# Protein abundance in asynchronously growing human HEK cells (rows 1–526 of 4208)

Human embryonic kidney (HEK) cells grown without any synchronization were lysed and their whole proteome measured. This asynchronous population holds cells spread across all phases of the cell cycle and is the baseline for a cell-cycle time course.

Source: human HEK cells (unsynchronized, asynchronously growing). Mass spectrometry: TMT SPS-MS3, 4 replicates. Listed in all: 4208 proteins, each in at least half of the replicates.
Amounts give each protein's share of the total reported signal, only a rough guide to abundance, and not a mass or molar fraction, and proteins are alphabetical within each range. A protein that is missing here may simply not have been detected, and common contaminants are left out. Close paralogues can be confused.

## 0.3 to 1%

| Symbol | Description |
| --- | --- |
| AHNAK | Neuroblast differentiation-associated protein AHNAK |
| CCT8 | T-complex protein 1 subunit theta |
| DYNC1H1 | Cytoplasmic dynein 1 heavy chain 1 |
| EEF2 | Elongation factor 2 |
| ENO1 | Alpha-enolase |
| FASN | Fatty acid synthase |
| GAPDH | Glyceraldehyde-3-phosphate dehydrogenase |
| HSP90AA1 | Heat shock protein HSP 90-alpha |
| HSP90AB1 | Heat shock protein HSP 90-beta |
| HSPA8 | Heat shock cognate 71 kDa protein |
| HSPD1 | 60 kDa heat shock protein, mitochondrial |
| MYH9 | Myosin-9 |
| NCL | Nucleolin |
| PFN1 | Profilin-1 |
| PKM | Pyruvate kinase PKM |
| PLEC | Plectin |
| PRKDC | DNA-dependent protein kinase catalytic subunit |
| XRCC6 | X-ray repair cross-complementing protein 6 |

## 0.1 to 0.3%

| Gene | Name |
| --- | --- |
| AARS1 | Alanine--tRNA ligase, cytoplasmic |
| ACLY | ATP-citrate synthase |
| ACTN4 | Alpha-actinin-4 |
| ADH5 | Alcohol dehydrogenase class-3 |
| AHCY | Adenosylhomocysteinase |
| ALDOA | Fructose-bisphosphate aldolase A |
| ANXA1 | Annexin A1 |
| ANXA5 | Annexin A5 |
| ANXA6 | Annexin A6 |
| ATIC | Bifunctional purine biosynthesis protein ATIC |
| ATP5F1A | ATP synthase F(1) complex subunit alpha, mitochondrial |
| ATP5F1B | ATP synthase F(1) complex subunit beta, mitochondrial |
| CAD | Multifunctional protein CAD |
| CALR | Calreticulin |
| CAND1 | Cullin-associated NEDD8-dissociated protein 1 |
| CANX | Calnexin |
| CCT2 | T-complex protein 1 subunit beta |
| CCT3 | T-complex protein 1 subunit gamma |
| CCT4 | T-complex protein 1 subunit delta |
| CCT5 | T-complex protein 1 subunit epsilon |
| CCT6A | T-complex protein 1 subunit zeta |
| CCT7 | T-complex protein 1 subunit eta |
| CKAP5 | Cytoskeleton-associated protein 5 |
| CLTC | Clathrin heavy chain |
| CSE1L | Exportin-2 |
| DARS1 | Aspartate--tRNA ligase, cytoplasmic |
| DDX21 | Nucleolar RNA helicase 2 |
| DNMT1 | DNA (cytosine-5)-methyltransferase 1 |
| DSP | Desmoplakin |
| EEF1A1 | Elongation factor 1-alpha 1 |
| EEF1A2 | Elongation factor 1-alpha |
| EEF1G | Elongation factor 1-gamma |
| EIF4A3 | Eukaryotic initiation factor 4A-III |
| EIF4G1 | Eukaryotic translation initiation factor 4 gamma 1 |
| EPRS1 | Bifunctional glutamate/proline--tRNA ligase |
| FKBP4 | Peptidyl-prolyl cis-trans isomerase FKBP4 |
| FLNA | Filamin-A |
| FLNB | Filamin-B |
| GANAB | Neutral alpha-glucosidase AB |
| GARS1 | Glycine--tRNA ligase |
| GART | Trifunctional purine biosynthetic protein adenosine-3 |
| GCN1 | Stalled ribosome sensor GCN1 |
| GLOD4 | Glyoxalase domain-containing protein 4 |
| GTF2I | General transcription factor II-I |
| H2BC1 | Histone H2B type 1-A |
| H4C1 | Histone H4 |
| HNRNPC | Heterogeneous nuclear ribonucleoproteins C1/C2 |
| HNRNPM | Heterogeneous nuclear ribonucleoprotein M |
| HNRNPR | Heterogeneous nuclear ribonucleoprotein R |
| HNRNPU | Heterogeneous nuclear ribonucleoprotein U |
| HSP90B1 | Endoplasmin |
| HSPA1B | Heat shock 70 kDa protein 1B |
| HSPA4 | Heat shock 70 kDa protein 4 |
| HSPA5 | Endoplasmic reticulum chaperone BiP |
| HSPA9 | Stress-70 protein, mitochondrial |
| HYOU1 | Hypoxia up-regulated protein 1 |
| ILF3 | Interleukin enhancer-binding factor 3 |
| IQGAP1 | Ras GTPase-activating-like protein IQGAP1 |
| KIF5B | Kinesin-1 heavy chain |
| KRT18 | Keratin, type I cytoskeletal 18 |
| KRT8 | Keratin, type II cytoskeletal 8 |
| LDHA | L-lactate dehydrogenase A chain |
| LDHB | L-lactate dehydrogenase B chain |
| LMNA | Prelamin-A/C |
| LMNB1 | Lamin-B1 |
| LRPPRC | Leucine-rich PPR motif-containing protein, mitochondrial |
| MAP4 | Microtubule-associated protein |
| MDH1 | Malate dehydrogenase, cytoplasmic |
| MDH2 | Malate dehydrogenase, mitochondrial |
| MKI67 | Proliferation marker protein Ki-67 |
| MTHFD1 | C-1-tetrahydrofolate synthase, cytoplasmic |
| MTREX | Exosome RNA helicase MTR4 |
| MYH10 | Myosin-10 |
| NAA15 | N-alpha-acetyltransferase 15, NatA auxiliary subunit |
| NME1-NME2 | Nucleoside diphosphate kinase |
| NPEPPS | Puromycin-sensitive aminopeptidase |
| NPM1 | Nucleophosmin |
| NUDC | Nuclear migration protein nudC |
| P4HB | Protein disulfide-isomerase |
| PA2G4 | Proliferation-associated protein 2G4 |
| PABPC4 | Polyadenylate-binding protein 4 |
| PAICS | Bifunctional phosphoribosylaminoimidazole carboxylase/phosphoribosylaminoimidazole succinocarboxamide synthetase |
| PARP1 | Poly [ADP-ribose] polymerase 1 |
| PDCD11 | Programmed cell death 11, isoform CRA_a |
| PDIA3 | Protein disulfide-isomerase A3 |
| PDIA4 | Protein disulfide-isomerase A4 |
| PGD | 6-phosphogluconate dehydrogenase, decarboxylating |
| PGK1 | Phosphoglycerate kinase 1 |
| PLS3 | Plastin-3 |
| PPIA | Peptidyl-prolyl cis-trans isomerase A |
| PRDX1 | Peroxiredoxin-1 |
| PRDX4 | Peroxiredoxin-4 |
| PRPF8 | Pre-mRNA-processing-splicing factor 8 |
| PSAT1 | Phosphoserine aminotransferase |
| PSMD2 | 26S proteasome non-ATPase regulatory subunit 2 |
| PYGL | Glycogen phosphorylase, liver form |
| RANBP2 | E3 SUMO-protein ligase RanBP2 |
| RDX | Radixin |
| RPA1 | Replication protein A 70 kDa DNA-binding subunit |
| RPL10A | Large ribosomal subunit protein uL1 |
| RPL13A | 60S ribosomal protein L13a |
| RPL17-C18orf32 | Protein RPL17-C18orf32 |
| RPL24 | Large ribosomal subunit protein eL24 |
| RPL4 | Large ribosomal subunit protein uL4 |
| RPL7A | Large ribosomal subunit protein eL8 |
| RPLP0 | Large ribosomal subunit protein uL10 |
| RPS3 | Small ribosomal subunit protein uS3 |
| RPS3A | Small ribosomal subunit protein eS1 |
| RPS9 | 40S ribosomal protein S9 |
| RUVBL1 | RuvB-like 1 |
| SF3B3 | Splicing factor 3B subunit 3 |
| SNRNP200 | U5 small nuclear ribonucleoprotein 200 kDa helicase |
| SPTAN1 | Spectrin alpha chain, non-erythrocytic 1 |
| SPTBN1 | Spectrin beta chain, non-erythrocytic 1 |
| STIP1 | Stress-induced-phosphoprotein 1 |
| SUPT16H | FACT complex subunit SPT16 |
| TALDO1 | Transaldolase |
| TARS1 | Threonine--tRNA ligase 1, cytoplasmic |
| TCP1 | T-complex protein 1 subunit alpha |
| TKT | Transketolase |
| TLN1 | Talin-1 |
| TOP1 | DNA topoisomerase 1 |
| TPI1 | Triosephosphate isomerase |
| TPR | Nucleoprotein TPR |
| TRIM28 | Transcription intermediary factor 1-beta |
| TUBA1C | Tubulin alpha chain |
| TUBB3 | Tubulin beta-3 chain |
| TUFM | Elongation factor Tu, mitochondrial |
| TXN | Thioredoxin |
| UBA1 | Ubiquitin-like modifier-activating enzyme 1 |
| UBR4 | E3 ubiquitin-protein ligase UBR4 |
| USP7 | Ubiquitin carboxyl-terminal hydrolase 7 |
| VARS1 | Valine--tRNA ligase |
| VCL | Vinculin |
| VCP | Transitional endoplasmic reticulum ATPase |
| VIM | Vimentin |
| XPO1 | Exportin-1 |
| XRCC5 | X-ray repair cross-complementing protein 5 |
| YARS1 | Tyrosine--tRNA ligase, cytoplasmic |
| YWHAE | 14-3-3 protein epsilon |
| YWHAZ | 14-3-3 protein zeta/delta |

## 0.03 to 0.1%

| Gene | Protein name |
| --- | --- |
| A0A0U1RRH7 | Histone H2A |
| ABCE1 | ATP-binding cassette sub-family E member 1 |
| ACADVL | Very long-chain specific acyl-CoA dehydrogenase, mitochondrial |
| ACAT1 | Acetyl-CoA acetyltransferase, mitochondrial |
| ACIN1 | Apoptotic chromatin condensation inducer in the nucleus |
| ACOT7 | Cytosolic acyl coenzyme A thioester hydrolase |
| ACTG1 | Actin, cytoplasmic 2 |
| ACTN1 | Alpha-actinin-1 |
| ADAR | Double-stranded RNA-specific adenosine deaminase |
| AHSA1 | Activator of 90 kDa heat shock protein ATPase homolog 1 |
| AIFM1 | Apoptosis-inducing factor 1, mitochondrial |
| AIMP1 | Aminoacyl tRNA synthase complex-interacting multifunctional protein 1 |
| AKAP12 | A-kinase anchor protein 12 |
| AKR1A1 | Aldo-keto reductase family 1 member A1 |
| AKR1B1 | Aldo-keto reductase family 1 member B1 |
| ALDH18A1 | Delta-1-pyrroline-5-carboxylate synthase |
| ALDH7A1 | Alpha-aminoadipic semialdehyde dehydrogenase |
| ANP32B | Acidic leucine-rich nuclear phosphoprotein 32 family member B |
| ANXA2 | Annexin A2 |
| ANXA7 | Annexin A7 |
| AP2B1 | AP-2 complex subunit beta |
| AP3B1 | AP-3 complex subunit beta-1 |
| AP3S1 | AP-3 complex subunit sigma-1 |
| API5 | Apoptosis inhibitor 5 |
| APMAP | Adipocyte plasma membrane-associated protein |
| ARCN1 | Archain 1, isoform CRA_a |
| ARF1 | ADP-ribosylation factor 1 |
| ASNS | Asparagine synthetase [glutamine-hydrolyzing] |
| ASPH | Aspartyl/asparaginyl beta-hydroxylase |
| ATP1A1 | Sodium/potassium-transporting ATPase subunit alpha-1 |
| ATP1A3 | Sodium/potassium-transporting ATPase subunit alpha-3 |
| ATP1B3 | Sodium/potassium-transporting ATPase subunit beta-3 |
| ATP2A2 | Sarcoplasmic/endoplasmic reticulum calcium ATPase 2 |
| ATP5MG | ATP synthase F(0) complex subunit g, mitochondrial |
| ATP5PB | ATP synthase peripheral stalk subunit b, mitochondrial |
| ATP5PD | ATP synthase peripheral stalk subunit d, mitochondrial |
| ATP5PO | ATP synthase peripheral stalk subunit OSCP, mitochondrial |
| BAZ1B | Tyrosine-protein kinase BAZ1B |
| BLVRA | Biliverdin reductase A |
| BRIX1 | Ribosome biogenesis protein BRX1 homolog |
| C1QBP | Complement component 1 Q subcomponent-binding protein, mitochondrial |
| CACYBP | Calcyclin-binding protein |
| CAP1 | Adenylyl cyclase-associated protein 1 |
| CAPN1 | Calpain-1 catalytic subunit |
| CAPRIN1 | Caprin-1 |
| CARM1 | Histone-arginine methyltransferase CARM1 |
| CCAR2 | Cell cycle and apoptosis regulator protein 2 |
| CDC37 | Hsp90 co-chaperone Cdc37 |
| CFL1 | Cofilin-1 |
| CHD4 | Chromodomain-helicase-DNA-binding protein 4 |
| CKAP4 | Cytoskeleton-associated protein 4 |
| CKB | Creatine kinase B-type |
| CKMT1A | Creatine kinase U-type, mitochondrial |
| CNOT1 | CCR4-NOT transcription complex subunit 1 |
| COPA | Coatomer subunit alpha |
| COPB1 | Coatomer subunit beta |
| COPB2 | Coatomer subunit beta' |
| COPS4 | COP9 signalosome complex subunit 4 |
| CPOX | Oxygen-dependent coproporphyrinogen-III oxidase, mitochondrial |
| CRABP2 | Cellular retinoic acid-binding protein 2 |
| CS | Citrate synthase, mitochondrial |
| CSDE1 | Cold shock domain-containing protein E1 |
| CSNK2A1 | Casein kinase II subunit alpha |
| CTNNA1 | Catenin alpha-1 |
| CUL1 | Cullin-1 |
| DBN1 | Drebrin |
| DDB1 | DNA damage-binding protein 1 |
| DDX1 | ATP-dependent RNA helicase DDX1 |
| DDX17 | Probable ATP-dependent RNA helicase DDX17 |
| DDX19A | ATP-dependent RNA helicase DDX19A |
| DDX3X | ATP-dependent RNA helicase DDX3X |
| DDX46 | Probable ATP-dependent RNA helicase DDX46 |
| DDX5 | Probable ATP-dependent RNA helicase DDX5 |
| DHX15 | ATP-dependent RNA helicase DHX15 |
| DHX30 | ATP-dependent RNA helicase DHX30 |
| DHX9 | ATP-dependent RNA helicase A |
| DIAPH1 | Protein diaphanous homolog 1 |
| DNAJB1 | DnaJ homolog subfamily B member 1 |
| DNAJC7 | DnaJ homolog subfamily C member 7 |
| DPYSL2 | Dihydropyrimidinase-related protein 2 |
| DRG1 | Developmentally-regulated GTP-binding protein 1 |
| DYNC1LI1 | Cytoplasmic dynein 1 light intermediate chain 1 |
| E7EVH7 | Kinesin light chain |
| ECPAS | Proteasome adapter and scaffold protein ECM29 |
| EDC4 | Enhancer of mRNA-decapping protein 4 |
| EEF1B2 | Elongation factor 1-beta |
| EFTUD2 | 116 kDa U5 small nuclear ribonucleoprotein component |
| EHD1 | EH domain-containing protein 1 |
| EIF2S1 | Eukaryotic translation initiation factor 2 subunit 1 |
| EIF2S2 | Eukaryotic translation initiation factor 2 subunit 2 |
| EIF3A | Eukaryotic translation initiation factor 3 subunit A |
| EIF3B | Eukaryotic translation initiation factor 3 subunit B |
| EIF3C | Eukaryotic translation initiation factor 3 subunit C |
| EIF3D | Eukaryotic translation initiation factor 3 subunit D |
| EIF3E | Eukaryotic translation initiation factor 3 subunit E |
| EIF3L | Eukaryotic translation initiation factor 3 subunit L |
| EIF4A1 | Eukaryotic initiation factor 4A-I |
| EIF4A2 | Eukaryotic initiation factor 4A-II |
| EIF4G2 | Eukaryotic translation initiation factor 4 gamma 2 |
| EIF5A | Eukaryotic translation initiation factor 5A-1 |
| EIF5B | Eukaryotic translation initiation factor 5B |
| ELP1 | Elongator complex protein 1 |
| EPB41L2 | Band 4.1-like protein 2 |
| EPPK1 | Epiplakin |
| ERLIN1 | Erlin-1 |
| ESD | S-formylglutathione hydrolase |
| ETF1 | Eukaryotic peptide chain release factor subunit 1 |
| EZR | Ezrin |
| FABP5 | Fatty acid-binding protein 5 |
| FARSB | Phenylalanine--tRNA ligase beta subunit |
| FAU | 40S ribosomal protein S30 |
| FLII | Protein flightless-1 homolog |
| FSCN1 | Fascin |
| G6PD | Glucose-6-phosphate 1-dehydrogenase |
| GAPVD1 | GTPase-activating protein and VPS9 domain-containing protein 1 |
| GDI1 | Rab GDP dissociation inhibitor alpha |
| GDI2 | Rab GDP dissociation inhibitor beta |
| GEMIN5 | Gem-associated protein 5 |
| GLUD1 | Glutamate dehydrogenase 1, mitochondrial |
| GMPS | GMP synthase [glutamine-hydrolyzing] |
| GNB1 | Guanine nucleotide-binding protein G(I)/G(S)/G(T) subunit beta-1 |
| GOT1 | Aspartate aminotransferase, cytoplasmic |
| GOT2 | Aspartate aminotransferase, mitochondrial |
| GPD2 | Glycerol-3-phosphate dehydrogenase, mitochondrial |
| GPI | Glucose-6-phosphate isomerase |
| GSTO1 | Glutathione S-transferase omega-1 |
| GSTP1 | Glutathione S-transferase P |
| GTF2F2 | General transcription factor IIF subunit 2 |
| GTPBP4 | GTP-binding protein 4 |
| H1-0 | Histone H1.0 |
| H1-3 | Histone H1.3 |
| H1-4 | Histone H1.4 |
| H2BC17 | Histone H2B type 1-O |
| H3BN98 | 40S ribosomal protein S15a |
| HADHA | Trifunctional enzyme subunit alpha, mitochondrial |
| HARS2 | Probable histidine--tRNA ligase, mitochondrial |
| HCFC1 | Host cell factor 1 |
| HDGF | Hepatoma-derived growth factor |
| HDLBP | High density lipoprotein binding protein (Vigilin), isoform CRA_a |
| HEATR1 | HEAT repeat-containing protein 1 |
| HEXB | Beta-hexosaminidase subunit beta |
| HMGA1 | High mobility group protein HMG-I/HMG-Y |
| HMGB1 | High mobility group protein B1 |
| HNRNPA1 | Heterogeneous nuclear ribonucleoprotein A1 |
| HNRNPA2B1 | Heterogeneous nuclear ribonucleoproteins A2/B1 |
| HNRNPAB | Heterogeneous nuclear ribonucleoprotein A/B |
| HNRNPD | Heterogeneous nuclear ribonucleoprotein D0 |
| HNRNPDL | Heterogeneous nuclear ribonucleoprotein D-like |
| HNRNPK | Heterogeneous nuclear ribonucleoprotein K |
| HNRNPL | Heterogeneous nuclear ribonucleoprotein L |
| HNRNPUL1 | Heterogeneous nuclear ribonucleoprotein U-like protein 1 |
| HSD17B4 | Peroxisomal multifunctional enzyme type 2 |
| HSPB1 | Heat shock protein beta-1 |
| HSPE1 | 10 kDa heat shock protein, mitochondrial |
| IARS1 | Isoleucine--tRNA ligase, cytoplasmic |
| IARS2 | Isoleucine--tRNA ligase, mitochondrial |
| IDE | Insulin-degrading enzyme |
| IDH1 | Isocitrate dehydrogenase [NADP] cytoplasmic |
| IDH2 | Isocitrate dehydrogenase [NADP], mitochondrial |
| IGF2BP3 | Insulin-like growth factor 2 mRNA-binding protein 3 |
| IMMT | MICOS complex subunit MIC60 |
| IMPDH2 | Inosine-5'-monophosphate dehydrogenase 2 |
| IPO5 | Importin-5 |
| IPO7 | Importin-7 |
| IPO9 | Importin-9 |
| ISYNA1 | Inositol-3-phosphate synthase 1 |
| ITGB1 | Integrin beta-1 |
| JUP | Junction plakoglobin |
| KDM1A | Lysine-specific histone demethylase 1A |
| KHDRBS1 | KH domain-containing, RNA-binding, signal transduction-associated protein 1 |
| KHSRP | Far upstream element-binding protein 2 |
| KIF4A | Chromosome-associated kinesin KIF4A |
| KPNB1 | Importin subunit beta-1 |
| KTN1 | Kinectin |
| LARS1 | Leucine--tRNA ligase, cytoplasmic |
| LETM1 | Mitochondrial proton/calcium exchanger protein |
| LGALS1 | Galectin-1 |
| LMNB2 | Lamin-B2 |
| LONP1 | Lon protease homolog, mitochondrial |
| LRBA | Lipopolysaccharide-responsive and beige-like anchor protein |
| LRRC47 | Leucine-rich repeat-containing protein 47 |
| LRRC59 | Leucine-rich repeat-containing protein 59 |
| LTA4H | Leukotriene A-4 hydrolase |
| MACROH2A1 | Core histone macro-H2A.1 |
| MATR3 | Matrin-3 |
| MCM3 | DNA replication licensing factor MCM3 |
| MCM4 | DNA replication licensing factor MCM4 |
| MCM5 | DNA replication licensing factor MCM5 |
| MDN1 | Midasin |
| MSN | Moesin |
| MTHFD1L | MTHFD1L protein |
| MYH14 | Myosin-14 |
| MYO1C | Unconventional myosin-Ic |
| NAA50 | N-alpha-acetyltransferase 50 |
| NARS1 | Asparagine--tRNA ligase, cytoplasmic |
| NAT10 | RNA cytidine acetyltransferase |
| NDUFS1 | NADH-ubiquinone oxidoreductase 75 kDa subunit, mitochondrial |
| NES | Nestin |
| NOLC1 | Nucleolar and coiled-body phosphoprotein 1 |
| NONO | Non-POU domain-containing octamer-binding protein |
| NOP2 | 28S rRNA (cytosine(4447)-C(5))-methyltransferase |
| NOP56 | Nucleolar protein 56 |
| NOP58 | Nucleolar protein 58 |
| NQO1 | NAD(P)H dehydrogenase [quinone] 1 |
| NRDC | Nardilysin |
| NSF | Vesicle-fusing ATPase |
| NSUN2 | RNA cytosine C(5)-methyltransferase NSUN2 |
| NUDT5 | ADP-sugar pyrophosphatase |
| NUP93 | Nuclear pore complex protein Nup93 |
| OLA1 | Obg-like ATPase 1 |
| PABPC1 | Polyadenylate-binding protein 1 |
| PAK2 | Serine/threonine-protein kinase PAK 2 |
| PAPSS1 | Bifunctional 3'-phosphoadenosine 5'-phosphosulfate synthase 1 |
| PARK7 | Parkinson disease protein 7 |
| PCBP1 | Poly(rC)-binding protein 1 |
| PCBP2 | Poly(rC)-binding protein 2 |
| PCNA | Proliferating cell nuclear antigen |
| PDCD6IP | Programmed cell death 6-interacting protein |
| PDHB | Pyruvate dehydrogenase E1 component subunit beta, mitochondrial |
| PDS5A | Sister chromatid cohesion protein PDS5 homolog A |
| PDS5B | Sister chromatid cohesion protein PDS5 homolog B |
| PEBP1 | Phosphatidylethanolamine-binding protein 1 |
| PFAS | Phosphoribosylformylglycinamidine synthase |
| PFKM | ATP-dependent 6-phosphofructokinase |
| PFKP | ATP-dependent 6-phosphofructokinase, platelet type |
| PGAM1 | Phosphoglycerate mutase 1 |
| PGM1 | Phosphoglucomutase-1 |
| PHB1 | Prohibitin 1 |
| PHB2 | Prohibitin-2 |
| PLIN3 | Perilipin-3 |
| PNN | Pinin |
| PNP | Purine nucleoside phosphorylase |
| PPA1 | Inorganic pyrophosphatase |
| PPA2 | Inorganic pyrophosphatase 2, mitochondrial |
| PPIB | Peptidyl-prolyl cis-trans isomerase B |
| PPID | Peptidyl-prolyl cis-trans isomerase D |
| PPP2R1A | Serine/threonine-protein phosphatase 2A 65 kDa regulatory subunit A alpha isoform |
| PRDX2 | Peroxiredoxin-2 |
| PRDX3 | Thioredoxin-dependent peroxide reductase, mitochondrial |
| PRDX6 | Peroxiredoxin-6 |
| PREP | Prolyl endopeptidase |
| PRKCSH | Glucosidase 2 subunit beta |
| PRMT1 | Protein arginine N-methyltransferase 1 |
| PRORP | Mitochondrial ribonuclease P catalytic subunit |
| PSMA4 | Proteasome subunit alpha type-4 |
| PSMA6 | Proteasome subunit alpha type |
| PSMA7 | Proteasome subunit alpha type-7 |
| PSMB2 | Proteasome subunit beta type-2 |
| PSMC1 | 26S proteasome regulatory subunit 4 |
| PSMC2 | 26S proteasome regulatory subunit 7 |
| PSMC3 | 26S proteasome regulatory subunit 6A |
| PSMC4 | 26S proteasome regulatory subunit 6B |
| PSMC5 | 26S proteasome regulatory subunit 8 |
| PSMC6 | 26S proteasome regulatory subunit 10B |
| PSMD1 | 26S proteasome non-ATPase regulatory subunit 1 |
| PSMD11 | 26S proteasome non-ATPase regulatory subunit 11 |
| PSMD12 | 26S proteasome non-ATPase regulatory subunit 12 |
| PSMD13 | 26S proteasome non-ATPase regulatory subunit 13 |
| PSME1 | Proteasome activator complex subunit 1 |
| PSME3 | Proteasome activator complex subunit 3 |
| PTBP1 | Polypyrimidine tract-binding protein 1 |
| PTGES3 | Prostaglandin E synthase 3 |
| PUF60 | Poly(U)-binding-splicing factor PUF60 |
| PUS7 | Pseudouridylate synthase 7 homolog |
| PYGB | Glycogen phosphorylase, brain form |
| RAB7A | Ras-related protein Rab-7a |
| RAB8A | Ras-related protein Rab-8A |
| RACK1 | Small ribosomal subunit protein RACK1 |
| RAN | GTP-binding nuclear protein Ran |
| RANGAP1 | Ran GTPase-activating protein 1 |
| RARS1 | Arginine--tRNA ligase, cytoplasmic |
| RBM25 | RNA-binding protein 25 |
| RBM28 | RNA-binding protein 28 |
| RBMX | RNA-binding motif protein, X chromosome |
| RCC2 | Protein RCC2 |
| RO60 | RNA-binding protein RO60 |
| RPL10 | Large ribosomal subunit protein uL16 |
| RPL12 | Large ribosomal subunit protein uL11 |
| RPL14 | Large ribosomal subunit protein eL14 |
| RPL18A | Large ribosomal subunit protein eL20 |
| RPL23A | 60S ribosomal protein L23a |
| RPL3 | Large ribosomal subunit protein uL3 |
| RPL32 | 60S ribosomal protein L32 |
| RPL34 | Large ribosomal subunit protein eL34 |
| RPL36 | Large ribosomal subunit protein eL36 |
| RPL38 | Large ribosomal subunit protein eL38 |
| RPL5 | Large ribosomal subunit protein uL18 |
| RPL6 | Large ribosomal subunit protein eL6 |
| RPL7 | Large ribosomal subunit protein uL30 |
| RPL9 | Large ribosomal subunit protein uL6 |
| RPN1 | Dolichyl-diphosphooligosaccharide--protein glycosyltransferase subunit 1 |
| RPS10-NUDT3 | RPS10-NUDT3 readthrough |
| RPS13 | Small ribosomal subunit protein uS15 |
| RPS18 | Small ribosomal subunit protein uS13 |
| RPS19 | Small ribosomal subunit protein eS19 |
| RPS2 | Small ribosomal subunit protein uS5 |
| RPS27A | Ubiquitin-ribosomal protein eS31 fusion protein |
| RPS4X | Small ribosomal subunit protein eS4, X isoform |
| RPS8 | Small ribosomal subunit protein eS8 |
| RPSA | 40S ribosomal protein SA |
| RRBP1 | Ribosome-binding protein 1 |
| RRP1B | Ribosomal RNA processing protein 1 homolog B |
| RSL1D1 | Ribosomal L1 domain-containing protein 1 |
| RTCB | RNA-splicing ligase RtcB homolog |
| RUVBL2 | RuvB-like 2 |
| SCP2 | Sterol carrier protein 2 |
| SEC23IP | SEC23-interacting protein |
| SERBP1 | SERPINE1 mRNA-binding protein 1 |
| SERPINH1 | Serpin H1 |
| SF3A1 | Splicing factor 3A subunit 1 |
| SF3B1 | Splicing factor 3B subunit 1 |
| SF3B2 | Splicing factor 3B subunit 2 |
| SFN | 14-3-3 protein sigma |
| SFPQ | Splicing factor, proline- and glutamine-rich |
| SHMT2 | Serine hydroxymethyltransferase, mitochondrial |
| SHTN1 | Shootin-1 |
| SLC25A3 | Solute carrier family 25 member 3 |
| SLC25A4 | ADP/ATP translocase 1 |
| SLC25A5 | ADP/ATP translocase 2 |
| SLC3A2 | Amino acid transporter heavy chain SLC3A2 |
| SMARCA5 | SWI/SNF-related matrix-associated actin-dependent regulator of chromatin subfamily A member 5 |
| SMC1A | Structural maintenance of chromosomes protein 1A |
| SMC3 | Structural maintenance of chromosomes protein 3 |
| SMC4 | Structural maintenance of chromosomes protein 4 |
| SND1 | Staphylococcal nuclease domain-containing protein 1 |
| SNRNP70 | U1 small nuclear ribonucleoprotein 70 kDa |
| SRSF1 | Serine/arginine-rich-splicing factor 1 |
| SSB | Lupus La protein |
| SSRP1 | FACT complex subunit SSRP1 |
| ST13 | Hsc70-interacting protein |
| STRAP | Serine-threonine kinase receptor-associated protein |
| SUB1 | Activated RNA polymerase II transcriptional coactivator p15 |
| SYNCRIP | Heterogeneous nuclear ribonucleoprotein Q |
| TAGLN2 | Transgelin-2 |
| TCERG1 | Transcription elongation regulator 1 |
| TCOF1 | Treacle protein |
| TES | Testin |
| TFRC | Transferrin receptor protein 1 |
| TNPO1 | Transportin-1 |
| TOMM70 | Mitochondrial import receptor subunit TOM70 |
| TOP2B | DNA topoisomerase 2-beta |
| TPM3 | Tropomyosin alpha-3 chain |
| TPT1 | Translationally-controlled tumor protein |
| TRAP1 | Heat shock protein 75 kDa, mitochondrial |
| TRIM25 | E3 ubiquitin/ISG15 ligase TRIM25 |
| TRMT10C | tRNA methyltransferase 10 homolog C |
| TUBA1A | Tubulin alpha-1A chain |
| TUBB2A | Tubulin beta-2A chain |
| TUBB6 | Tubulin beta-6 chain |
| TXNDC5 | Thioredoxin domain-containing protein 5 |
| UBA6 | Ubiquitin-like modifier-activating enzyme 6 |
| UBE2K | Ubiquitin-conjugating enzyme E2 K |
| UBE2O | (E3-independent) E2 ubiquitin-conjugating enzyme |
| UGGT1 | UDP-glucose:glycoprotein glucosyltransferase 1 |
| UPF1 | Regulator of nonsense transcripts 1 |
| USP5 | Ubiquitin carboxyl-terminal hydrolase 5 |
| VAPA | Vesicle-associated membrane protein-associated protein A |
| VAT1 | Synaptic vesicle membrane protein VAT-1 homolog |
| VDAC1 | Non-selective voltage-gated ion channel VDAC1 |
| VDAC2 | Non-selective voltage-gated ion channel VDAC2 |
| VDAC3 | Non-selective voltage-gated ion channel VDAC3 |
| VPS35 | Vacuolar protein sorting-associated protein 35 |
| WDR1 | WD repeat-containing protein 1 |
| WDR36 | WD repeat-containing protein 36 |
| WDR43 | WD repeat-containing protein 43 |
| YWHAB | 14-3-3 protein beta/alpha |
| YWHAG | 14-3-3 protein gamma |

The most abundant proteins are the usual workhorses of a cultured cell: translation elongation factor 2, glycolytic enzymes (GAPDH, enolase, pyruvate kinase), HSP90 and HSP70 chaperones, and the CCT chaperonin. The proliferation marker Ki-67 ranks fairly high, as expected for a rapidly dividing line. Values are each protein's share of the total measured protein signal, not absolute amounts.